== rpsI (Small ribosomal subunit protein uS9) in Akkermansia muciniphila [B2URH5] ==

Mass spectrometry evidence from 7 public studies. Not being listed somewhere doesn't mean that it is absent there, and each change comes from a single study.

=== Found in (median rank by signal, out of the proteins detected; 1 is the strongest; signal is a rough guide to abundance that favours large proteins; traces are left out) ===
• cultured cells — #71 of 1300 (5 studies, 6 to 680)
• feces (Mus musculus with Bacteroides caecimuris with Akkermansia muciniphila) — #780 of 3900 (1 study)

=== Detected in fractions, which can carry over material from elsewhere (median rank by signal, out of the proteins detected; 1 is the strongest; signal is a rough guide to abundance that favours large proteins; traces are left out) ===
• cultured cells, extracellular vesicles — #21 of 1200 (1 study)
• cultured cells, EV-free supernatant — #82 of 1000 (1 study)

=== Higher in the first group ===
• added Akkermansia muciniphila vs Bacteroides caecimuris alone, in control mice — feces of gnotobiotic mice colonized with Bacteroides caecimuris — quantified only in wild type, +Akkermansia (n=6)
• added Akkermansia muciniphila vs Bacteroides caecimuris alone, in Hsp60-deleted mice — feces of gnotobiotic mice colonized with Bacteroides caecimuris — quantified only in Hsp60 deletion, +Akkermansia (n=6)